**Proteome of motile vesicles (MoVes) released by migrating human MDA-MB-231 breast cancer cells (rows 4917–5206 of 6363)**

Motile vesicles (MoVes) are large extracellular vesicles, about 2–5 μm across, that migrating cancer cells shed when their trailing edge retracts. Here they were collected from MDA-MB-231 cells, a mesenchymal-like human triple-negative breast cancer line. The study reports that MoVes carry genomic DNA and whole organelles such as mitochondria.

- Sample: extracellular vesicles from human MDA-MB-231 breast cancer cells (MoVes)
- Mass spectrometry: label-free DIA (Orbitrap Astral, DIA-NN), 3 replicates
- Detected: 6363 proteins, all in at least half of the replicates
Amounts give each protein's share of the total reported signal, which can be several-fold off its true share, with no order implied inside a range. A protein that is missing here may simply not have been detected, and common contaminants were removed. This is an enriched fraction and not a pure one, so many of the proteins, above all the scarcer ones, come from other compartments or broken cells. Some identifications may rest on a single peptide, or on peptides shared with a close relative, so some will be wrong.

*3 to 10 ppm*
Gene	Accession	Description	Usual location
AAMP	Q13685	Angio-associated migratory cell protein	cell membrane and cytoplasm
ABCD1	P33897	ATP-binding cassette sub-family D member 1	peroxisome and mitochondrion
ABHD5	Q8WTS1	1-acylglycerol-3-phosphate O-acyltransferase ABHD5	cytoplasm and lipid droplet
ABRAXAS2	Q15018	BRISC complex subunit Abraxas 2	cytoplasm and nucleus
ACOT4	Q8N9L9	Peroxisomal succinyl-coenzyme A thioesterase	peroxisome
ADAM19	Q9H013	Disintegrin and metalloproteinase domain-containing protein 19	membrane
ADAR	P55265	Double-stranded RNA-specific adenosine deaminase	cytoplasm and nucleus
AKAP17A	Q02040	A-kinase anchor protein 17A	nucleus
AMDHD2	Q9Y303	N-acetylglucosamine-6-phosphate deacetylase	
ANKRD13A	Q8IZ07	Ankyrin repeat domain-containing protein 13A	cell membrane and late endosome
ANKRD52	Q8NB46	Serine/threonine-protein phosphatase 6 regulatory ankyrin repeat subunit C	
ANKS1A	Q92625	Ankyrin repeat and SAM domain-containing protein 1A	cytoplasm and cell projection
AP4B1	Q9Y6B7	AP-4 complex subunit beta-1	Golgi
AP5Z1	O43299	AP-5 complex subunit zeta-1	cytoplasm and nucleus
ARFGAP1	Q8N6T3	ADP-ribosylation factor GTPase-activating protein 1	cytoplasm and Golgi
ARHGEF18	Q6ZSZ5	Rho guanine nucleotide exchange factor 18	cytoplasm and cytoskeleton
ARID1A	O14497	AT-rich interactive domain-containing protein 1A	nucleus
ARMT1	Q9H993	Damage-control phosphatase ARMT1	
ASPSCR1	Q9BZE9	Tether containing UBX domain for GLUT4	endomembrane system and endoplasmic reticulum
ATP6V1D	Q9Y5K8	V-type proton ATPase subunit D	membrane and cytoplasmic vesicle
ATP9B	O43861	Probable phospholipid-transporting ATPase IIB	Golgi
ATRIP	Q8WXE1	ATR-interacting protein	nucleus
ATXN7L3B	Q96GX2	Ataxin-7-like protein 3B	cytoplasm
AVL9	Q8NBF6	Late secretory pathway protein AVL9 homolog	recycling endosome and membrane
B3GALNT1	O75752	UDP-GalNAc:beta-1,3-N-acetylgalactosaminyltransferase 1	Golgi
BLTP3A	Q6BDS2	Bridge-like lipid transfer protein family member 3A	late endosome
BTAF1	O14981	TATA-binding protein-associated factor 172	nucleus
C2orf69	Q8N8R5	Mitochondrial protein C2orf69	mitochondrion
CALHM2	Q9HA72	Calcium homeostasis modulator protein 2	cell membrane
CCDC43	Q96MW1	Coiled-coil domain-containing protein 43	
CCDC50	Q8IVM0	Coiled-coil domain-containing protein 50	cytoplasm
CDA	P32320	Cytidine deaminase	
CDC25C	P30307	M-phase inducer phosphatase 3	nucleus
CDKAL1	Q5VV42	Threonylcarbamoyladenosine tRNA methylthiotransferase	endoplasmic reticulum
CEACAM1	P13688	Cell adhesion molecule CEACAM1	cell membrane and lateral cell membrane
CEBPZ	Q03701	CCAAT/enhancer-binding protein zeta	nucleus
CELF1	Q92879	CUGBP Elav-like family member 1	nucleus and cytoplasm
CENPB	P07199	Major centromere autoantigen B	nucleus and chromosome
CHD4	Q14839	Chromodomain-helicase-DNA-binding protein 4	nucleus and cytoplasm
CHORDC1	Q9UHD1	Cysteine and histidine-rich domain-containing protein 1	
CHST15	Q7LFX5	Carbohydrate sulfotransferase 15	Golgi
CIAO2A	Q9H5X1	Cytosolic iron-sulfur assembly component 2A	cytoplasm
CLEC11A	Q9Y240	C-type lectin domain family 11 member A	cytoplasm and secreted
CMKLR2	P46091	Chemerin-like receptor 2	cell membrane
CNOT7	Q9UIV1	CCR4-NOT transcription complex subunit 7	nucleus and cytoplasm
COQ8B	Q96D53	Atypical kinase COQ8B, mitochondrial	mitochondrion and cytoplasm
CPA4	Q9UI42	Carboxypeptidase A4	secreted
CPPED1	Q9BRF8	Serine/threonine-protein phosphatase CPPED1	cytoplasm
CPSF1	Q10570	Cleavage and polyadenylation specificity factor subunit 1	nucleus and nucleoplasm
CPSF2	Q9P2I0	Cleavage and polyadenylation specificity factor subunit 2	nucleus
CRLF3	Q8IUI8	Cytokine receptor-like factor 3	cytoplasm
CROT	Q9UKG9	Peroxisomal carnitine O-octanoyltransferase	peroxisome
CRYBG1	Q9Y4K1	Beta/gamma crystallin domain-containing protein 1	
CSNK1D	P48730	Casein kinase I isoform delta	cytoplasm and nucleus
CSTF3	Q12996	Cleavage stimulation factor subunit 3	nucleus
CTNNAL1	Q9UBT7	Alpha-catulin	cytoplasm and cytoskeleton
CTSH	P09668	Pro-cathepsin H	lysosome
CYB5R4	Q7L1T6	Cytochrome b5 reductase 4	endoplasmic reticulum
DCAF16	Q9NXF7	DDB1- and CUL4-associated factor 16	nucleus
DDI2	Q5TDH0	Protein DDI1 homolog 2	cytoplasm and cytosol
DDX56	Q9NY93	Probable ATP-dependent RNA helicase DDX56	nucleus and nucleolus
DDX59	Q5T1V6	Probable ATP-dependent RNA helicase DDX59	cytoplasm and nucleus
DEF6	Q9H4E7	Differentially expressed in FDCP 6 homolog	cytoplasm and cell membrane
DENND4C	Q5VZ89	DENN domain-containing protein 4C	cytoplasmic vesicle membrane and cell membrane
DHFR	P00374	Dihydrofolate reductase	mitochondrion and cytoplasm
DICER1	Q9UPY3	Endoribonuclease Dicer	cytoplasm and perinuclear region
DIMT1	Q9UNQ2	Dimethyladenosine transferase	nucleus and nucleoplasm
DNM1	Q05193	Dynamin-1	cell membrane and membrane
DOCK10	Q96BY6	Dedicator of cytokinesis protein 10	nucleus and cytoplasm
DOCK11	Q5JSL3	Dedicator of cytokinesis protein 11	
DPF2	Q92785	Zinc finger protein ubi-d4	nucleus and cytoplasm
DPYD	Q12882	Dihydropyrimidine dehydrogenase [NADP(+)]	cytoplasm
DSE	Q9UL01	Dermatan-sulfate epimerase	endoplasmic reticulum and Golgi
DVL2	O14641	Segment polarity protein dishevelled homolog DVL-2	cell membrane and cytoplasm
EIF2D	P41214	Eukaryotic translation initiation factor 2D	cytoplasm
EIF4E2	O60573	Eukaryotic translation initiation factor 4E type 2	cytoplasm and p-body
ELFN2	Q5R3F8	Protein phosphatase 1 regulatory subunit 29	membrane
EMD	P50402	Emerin	nucleus
EXOSC10	Q01780	Exosome complex component 10	cytoplasm and nucleus
EXOSC7	Q15024	Exosome complex component RRP42	nucleus and nucleolus
F13A1	P00488	Coagulation factor XIII A chain	cytoplasm and secreted
FAM98B	Q52LJ0	Protein FAM98B	nucleus and cytoplasm
FBLN1	P23142	Fibulin-1	secreted and extracellular space
FBXL2	Q9UKC9	F-box/LRR-repeat protein 2	membrane
FBXL8	Q96CD0	F-box/LRR-repeat protein 8	
FCHSD1	Q86WN1	F-BAR and double SH3 domains protein 1	cytoplasm and perikaryon
FKTN	O75072	Ribitol-5-phosphate transferase FKTN	Golgi and cytoplasm
FMR1	Q06787	Fragile X messenger ribonucleoprotein 1	cytoplasm and cytoplasmic ribonucleoprotein granule
FNBP1L	Q5T0N5	Formin-binding protein 1-like	cytoplasm and cytoskeleton
GAK	O14976	Cyclin-G-associated kinase	cytoplasm and perinuclear region
GCFC2	P16383	Intron Large complex component GCFC2	nucleus and nucleoplasm
GMPR	P36959	GMP reductase 1	
GNL3L	Q9NVN8	Guanine nucleotide-binding protein-like 3-like protein	nucleus and nucleolus
GPR180	Q86V85	Integral membrane protein GPR180	membrane
GPRC5B	Q9NZH0	G-protein coupled receptor family C group 5 member B	cell membrane and cytoplasmic vesicle membrane
GTF2A2	P52657	Transcription initiation factor IIA subunit 2	nucleus
HELZ2	Q9BYK8	3'-5' exoribonuclease HELZ2	cytoplasm
HERC1	Q15751	Probable E3 ubiquitin-protein ligase HERC1	membrane and cytoplasm
HIF1AN	Q9NWT6	Hypoxia-inducible factor 1-alpha inhibitor	nucleus and cytoplasm
HIKESHI	Q53FT3	Protein Hikeshi	cytoplasm and cytosol
HLCS	P50747	Biotin--protein ligase	cytoplasm and mitochondrion
HNRNPA0	Q13151	Heterogeneous nuclear ribonucleoprotein A0	nucleus
HPSE	Q9Y251	Heparanase	lysosome and secreted
HS1BP3	Q53T59	HCLS1-binding protein 3	
IKBKB	O14920	Inhibitor of nuclear factor kappa-B kinase subunit beta	cytoplasm and nucleus
IKBKE	Q14164	Inhibitor of nuclear factor kappa-B kinase subunit epsilon	cytoplasm and nucleus
IKBKG	Q9Y6K9	NF-kappa-B essential modulator	cytoplasm and nucleus
IL7R	P16871	Interleukin-7 receptor subunit alpha	cell membrane and secreted
ILDR2	Q71H61	Immunoglobulin-like domain-containing receptor 2	endoplasmic reticulum and cell junction
INCENP	Q9NQS7	Inner centromere protein	nucleus and chromosome
INTS4	Q96HW7	Integrator complex subunit 4	nucleus and cytoplasm
IP6K1	Q92551	Inositol hexakisphosphate kinase 1	cytoplasm and nucleus
IQSEC2	Q5JU85	IQ motif and SEC7 domain-containing protein 2	cytoplasm
ITPA	Q9BY32	Inosine triphosphate pyrophosphatase	cytoplasm
IVNS1ABP	Q9Y6Y0	Influenza virus NS1A-binding protein	cytoplasm and cytoskeleton
KBTBD2	Q8IY47	Kelch repeat and BTB domain-containing protein 2	
KDELR1	P24390	ER lumen protein-retaining receptor 1	Golgi and cytoplasmic vesicle
KDM2A	Q9Y2K7	Lysine-specific demethylase 2A	nucleus and nucleoplasm
LARP7	Q4G0J3	La-related protein 7	nucleus and nucleoplasm
LATS2	Q9NRM7	Serine/threonine-protein kinase LATS2	cytoplasm and cytoskeleton
LDLRAP1	Q5SW96	Low density lipoprotein receptor adapter protein 1	cytoplasm
LHPP	Q9H008	Phospholysine phosphohistidine inorganic pyrophosphate phosphatase	cytoplasm and nucleus
LPGAT1	Q92604	Acyl-CoA:lysophosphatidylglycerol acyltransferase 1	endoplasmic reticulum
LRRFIP1	Q32MZ4	Leucine-rich repeat flightless-interacting protein 1	nucleus and cytoplasm
LRRK1	Q38SD2	Leucine-rich repeat serine/threonine-protein kinase 1	cytoplasm and cell membrane
LUC7L3	O95232	Luc7-like protein 3	nucleus
MADD	Q8WXG6	MAP kinase-activating death domain protein	cell membrane and cytoplasm
MAEA	Q7L5Y9	E3 ubiquitin-protein transferase MAEA	cytoplasm and nucleus
MAMDC2	Q7Z304	MAM domain-containing protein 2	secreted and extracellular space
MAN2B2	Q9Y2E5	Epididymis-specific alpha-mannosidase	secreted
MAP3K20	Q9NYL2	Mitogen-activated protein kinase kinase kinase 20	cytoplasm and nucleus
MAP3K4	Q9Y6R4	Mitogen-activated protein kinase kinase kinase 4	cytoplasm and perinuclear region
MAPKAP1	Q9BPZ7	Target of rapamycin complex 2 subunit MAPKAP1	cell membrane and endoplasmic reticulum
MED24	O75448	Mediator of RNA polymerase II transcription subunit 24	nucleus
MEN1	O00255	Menin	nucleus
METTL13	Q8N6R0	eEF1A lysine and N-terminal methyltransferase	cytoplasm and nucleus
MGLL	Q99685	Monoglyceride lipase	cytoplasm and cytosol
MICAL3	Q7RTP6	[F-actin]-monooxygenase MICAL3	cytoplasm and cell cortex
MICALL1	Q8N3F8	MICAL-like protein 1	recycling endosome membrane and late endosome membrane
MICOS10	Q5TGZ0	MICOS complex subunit MIC10	mitochondrion
MMP24OS	A0A0U1RRL7	Protein MMP24OS	
MOXD1	Q6UVY6	DBH-like monooxygenase protein 1	endoplasmic reticulum
MPI	P34949	Mannose-6-phosphate isomerase	cytoplasm
MPRIP	Q6WCQ1	Myosin phosphatase Rho-interacting protein	cytoplasm and cytoskeleton
MROH1	Q8NDA8	Maestro heat-like repeat-containing protein family member 1	lysosome
MROH2B	Q7Z745	Maestro heat-like repeat-containing protein family member 2B	cytoplasm and cytoplasmic vesicle
MRTO4	Q9UKD2	mRNA turnover protein 4 homolog	nucleus and nucleolus
MTCL1	Q9Y4B5	Microtubule cross-linking factor 1	lateral cell membrane and apical cell membrane
MTR	Q99707	Methionine synthase	cytoplasm
MUC4	Q99102	Mucin-4	cell membrane and secreted
NADK	O95544	NAD kinase	
NECAP1	Q8NC96	Adaptin ear-binding coat-associated protein 1	cytoplasmic vesicle and clathrin-coated vesicle membrane
NEU3	Q9UQ49	Sialidase-3	cell membrane and membrane
NFATC2	Q13469	Nuclear factor of activated T-cells, cytoplasmic 2	cytoplasm and nucleus
NFXL1	Q6ZNB6	NF-X1-type zinc finger protein NFXL1	membrane
NGLY1	Q96IV0	Peptide-N(4)-(N-acetyl-beta-glucosaminyl)asparagine amidase	cytoplasm
NHP2	Q9NX24	H/ACA ribonucleoprotein complex subunit 2	nucleus and nucleolus
NOM1	Q5C9Z4	Nucleolar MIF4G domain-containing protein 1	nucleus and nucleolus
NOP14	P78316	Nucleolar protein 14	nucleus and nucleolus
NSUN5	Q96P11	28S rRNA (cytosine-C(5))-methyltransferase	nucleus and nucleolus
NUDCD3	Q8IVD9	NudC domain-containing protein 3	
NUP133	Q8WUM0	Nuclear pore complex protein Nup133	nucleus and nuclear pore complex
NUP37	Q8NFH4	Nucleoporin Nup37	chromosome and centromere
OLFML2A	Q68BL7	Olfactomedin-like protein 2A	secreted
OTUD6B	Q8N6M0	Deubiquitinase OTUD6B	
PABPN1	Q86U42	Polyadenylate-binding protein 2	nucleus and cytoplasm
PANK3	Q9H999	Pantothenate kinase 3	cytoplasm
PARG	Q86W56	Poly(ADP-ribose) glycohydrolase	nucleus and cytoplasm
PDCD4	Q53EL6	Programmed cell death protein 4	nucleus and cytoplasm
PECR	Q9BY49	Peroxisomal trans-2-enoyl-CoA reductase	peroxisome
PGM2L1	Q6PCE3	Glucose 1,6-bisphosphate synthase	cytoplasm and cytosol
PHKG2	P15735	Phosphorylase b kinase gamma catalytic chain, liver/testis isoform	
PIH1D1	Q9NWS0	PIH1 domain-containing protein 1	nucleus
PIK3CA	P42336	Phosphatidylinositol 4,5-bisphosphate 3-kinase catalytic subunit alpha isoform	
PKMYT1	Q99640	Membrane-associated tyrosine- and threonine-specific cdc2-inhibitory kinase	endoplasmic reticulum and Golgi
PLCG2	P16885	1-phosphatidylinositol 4,5-bisphosphate phosphodiesterase gamma-2	membrane raft
PLEKHA5	Q9HAU0	Pleckstrin homology domain-containing family A member 5	cytoplasm
PNPLA2	Q96AD5	Patatin-like phospholipase domain-containing protein 2	lipid droplet and cell membrane
POF1B	Q8WVV4	Protein POF1B	cell junction and tight junction
POLR2G	P62487	DNA-directed RNA polymerase II subunit RPB7	nucleus
PPP1R16A	Q96I34	Protein phosphatase 1 regulatory subunit 16A	cell membrane
PRKAB1	Q9Y478	5'-AMP-activated protein kinase subunit beta-1	
PRKAR1B	P31321	cAMP-dependent protein kinase type I-beta regulatory subunit	cell membrane
PRKCE	Q02156	Protein kinase C epsilon type	cytoplasm and cytoskeleton
PRKD2	Q9BZL6	Serine/threonine-protein kinase D2	cytoplasm and cell membrane
PRODH	O43272	Proline dehydrogenase 1, mitochondrial	mitochondrion
PROSER2	Q86WR7	Proline and serine-rich protein 2	
PRPF31	Q8WWY3	U4/U6 small nuclear ribonucleoprotein Prp31	nucleus and cajal body
PRPF40A	O75400	Pre-mRNA-processing factor 40 homolog A	nucleus
PRRC1	Q96M27	Protein PRRC1	Golgi and cytoplasm
PSENEN	Q9NZ42	Gamma-secretase subunit PEN-2	endoplasmic reticulum and Golgi
PTGS1	P23219	Prostaglandin G/H synthase 1	microsome membrane and endoplasmic reticulum
PTMS	P20962	Parathymosin	
PUDP	Q08623	Pseudouridine-5'-phosphatase	
PUM3	Q15397	Pumilio homolog 3	nucleus and nucleolus
PUS7	Q96PZ0	Pseudouridylate synthase 7 homolog	nucleus
RAB38	P57729	Ras-related protein Rab-38	cell membrane and melanosome
RAD23A	P54725	UV excision repair protein RAD23 homolog A	nucleus
RANBP2	P49792	E3 SUMO-protein ligase RanBP2	nucleus and nuclear pore complex
RAP2C	Q9Y3L5	Ras-related protein Rap-2c	cytoplasm and recycling endosome membrane
RAPGEF1	Q13905	Rap guanine nucleotide exchange factor 1	early endosome
RBM25	P49756	RNA-binding protein 25	nucleus and cytoplasm
RBMS1	P29558	RNA-binding motif, single-stranded-interacting protein 1	nucleus
RBX1	P62877	E3 ubiquitin-protein ligase RBX1	cytoplasm and nucleus
RDH10	Q8IZV5	Retinol dehydrogenase 10	microsome membrane and endoplasmic reticulum
RIC8B	Q9NVN3	Chaperone Ric-8B	cytoplasm and cell cortex
RINT1	Q6NUQ1	RAD50-interacting protein 1	cytoplasm and endoplasmic reticulum
RMND5A	Q9H871	E3 ubiquitin-protein transferase RMND5A	nucleus and nucleoplasm
RNF126	Q9BV68	E3 ubiquitin-protein ligase RNF126	cytoplasm and nucleus
RNF139	Q8WU17	E3 ubiquitin-protein ligase RNF139	endoplasmic reticulum
RNF214	Q8ND24	RING finger protein 214	
RNF26	Q9BY78	E3 ubiquitin-protein ligase RNF26	endoplasmic reticulum
RNFT1	Q5M7Z0	E3 ubiquitin-protein ligase RNFT1	endoplasmic reticulum
RRP9	O43818	U3 small nucleolar RNA-interacting protein 2	nucleus and nucleolus
SAE1	Q9UBE0	SUMO-activating enzyme subunit 1	nucleus
SAMD9	Q5K651	Sterile alpha motif domain-containing protein 9	cytoplasm
SAP30BP	Q9UHR5	SAP30-binding protein	nucleus
SBF2	Q86WG5	Myotubularin-related protein 13	cytoplasm and perinuclear region
SBNO1	A3KN83	Protein strawberry notch homolog 1	nucleus
SDCBP2	Q9H190	Syntenin-2	cytoplasm and nucleus
SDHAF4	Q5VUM1	Succinate dehydrogenase assembly factor 4, mitochondrial	mitochondrion
SELENBP1	Q13228	Methanethiol oxidase	nucleus and cytoplasm
SF3A3	Q12874	Splicing factor 3A subunit 3	nucleus
SIK3	Q9Y2K2	Serine/threonine-protein kinase SIK3	cytoplasm
SLC22A4	Q9H015	Solute carrier family 22 member 4	apical cell membrane and basal cell membrane
SLC25A26	Q70HW3	Mitochondrial S-adenosylmethionine carrier protein	mitochondrion
SLC25A43	Q8WUT9	Solute carrier family 25 member 43	mitochondrion
SLC35E2B	P0CK96	Solute carrier family 35 member E2B	membrane
SLC38A9	Q8NBW4	Neutral amino acid transporter 9	lysosome and late endosome membrane
SLC9A8	Q9Y2E8	Sodium/hydrogen exchanger 8	Golgi and endosome
SMG6	Q86US8	Telomerase-binding protein EST1A	nucleus and nucleolus
SMG8	Q8ND04	Nonsense-mediated mRNA decay factor SMG8	
SMU1	Q2TAY7	WD40 repeat-containing protein SMU1	cytoplasm and nucleus
SNRNP40	Q96DI7	U5 small nuclear ribonucleoprotein 40 kDa protein	nucleus
SNX18	Q96RF0	Sorting nexin-18	endomembrane system and endosome membrane
SP140L	Q9H930	Nuclear body protein SP140-like protein	
SPG11	Q96JI7	Spatacsin	cytoplasm and cytosol
SQLE	Q14534	Squalene monooxygenase	microsome membrane and endoplasmic reticulum
SRP14	P37108	Signal recognition particle 14 kDa protein	cytoplasm
SRRM2	Q9UQ35	Serine/arginine repetitive matrix protein 2	nucleus
STRN4	Q9NRL3	Striatin-4	cytoplasm
STX10	O60499	Syntaxin-10	Golgi
SUPT5H	O00267	Transcription elongation factor SPT5	nucleus
SYTL4	Q96C24	Synaptotagmin-like protein 4	membrane and cell membrane
TAGLN	Q01995	Transgelin	cytoplasm
TBC1D25	Q3MII6	TBC1 domain family member 25	cytoplasm and cytoplasmic vesicle
TBL1XR1	Q9BZK7	F-box-like/WD repeat-containing protein TBL1XR1	nucleus
TCERG1	O14776	Transcription elongation regulator 1	nucleus
THOC3	Q96J01	THO complex subunit 3	nucleus
TIMELESS	Q9UNS1	Protein timeless homolog	nucleus and chromosome
TJAP1	Q5JTD0	Tight junction-associated protein 1	Golgi and cell junction
TM7SF2	O76062	Delta(14)-sterol reductase TM7SF2	microsome membrane and endoplasmic reticulum
TMEM106A	Q96A25	Transmembrane protein 106A	cell membrane
TMEM115	Q12893	Transmembrane protein 115	Golgi
TMEM132A	Q24JP5	Transmembrane protein 132A	Golgi and endoplasmic reticulum
TMEM175	Q9BSA9	Endosomal/lysosomal proton channel TMEM175	endosome membrane and lysosome
TMEM62	Q0P6H9	Transmembrane protein 62	membrane
TNFAIP1	Q13829	BTB/POZ domain-containing adapter for CUL3-mediated RhoA degradation protein 2	cytoplasm and nucleus
TP53BP1	Q12888	TP53-binding protein 1	nucleus and chromosome
TPR	P12270	Nucleoprotein TPR	nucleus and nuclear pore complex
TPST1	O60507	Protein-tyrosine sulfotransferase 1	Golgi
TRAPPC2L	Q9UL33	Trafficking protein particle complex subunit 2-like protein	cytoplasm and perinuclear region
TRIM38	O00635	E3 ubiquitin-protein ligase TRIM38	cytoplasm
TRMT6	Q9UJA5	tRNA (adenine(58)-N(1))-methyltransferase non-catalytic subunit TRM6	nucleus
TSPAN5	P62079	Tetraspanin-5	cell membrane
TTC12	Q9H892	Tetratricopeptide repeat protein 12	cytoplasm
TTC7A	Q9ULT0	Tetratricopeptide repeat protein 7A	cytoplasm and cell membrane
TYMP	P19971	Thymidine phosphorylase	
U2SURP	O15042	U2 snRNP-associated SURP motif-containing protein	nucleus
UBAP1	Q9NZ09	Ubiquitin-associated protein 1	cytoplasm and cytosol
UBXN6	Q9BZV1	UBX domain-containing protein 6	cytoplasm and cytosol
USP11	P51784	Ubiquitin carboxyl-terminal hydrolase 11	nucleus and cytoplasm
UTP6	Q9NYH9	U3 small nucleolar RNA-associated protein 6 homolog	nucleus and nucleolus
VAMP3	Q15836	Vesicle-associated membrane protein 3	early endosome membrane and recycling endosome membrane
VPS37A	Q8NEZ2	Vacuolar protein sorting-associated protein 37A	late endosome membrane and nucleus
VRK1	Q99986	Serine/threonine-protein kinase VRK1	nucleus and cytoplasm
WASHC2A	Q641Q2	WASH complex subunit 2A	early endosome membrane and cell membrane
WDR13	Q9H1Z4	WD repeat-containing protein 13	nucleus
WDR41	Q9HAD4	WD repeat-containing protein 41	cytoplasm
WDR62	O43379	WD repeat-containing protein 62	nucleus and cytoplasm
WDR7	Q9Y4E6	WD repeat-containing protein 7	
XAB2	Q9HCS7	Pre-mRNA-splicing factor SYF1	nucleus
YTHDF1	Q9BYJ9	YTH domain-containing family protein 1	cytoplasm and p-body
ZDHHC18	Q9NUE0	Palmitoyltransferase ZDHHC18	Golgi
ZFAND1	Q8TCF1	AN1-type zinc finger protein 1	cytoplasm and stress granule
ZFYVE1	Q9HBF4	Zinc finger FYVE domain-containing protein 1	Golgi and endoplasmic reticulum
ZNHIT2	Q9UHR6	Zinc finger HIT domain-containing protein 2	
ZNRD2	O60232	Protein ZNRD2	cytoplasm
ZSWIM8	A7E2V4	Zinc finger SWIM domain-containing protein 8	cytoplasm and cytosol
ZWILCH	Q9H900	Protein zwilch homolog	chromosome and centromere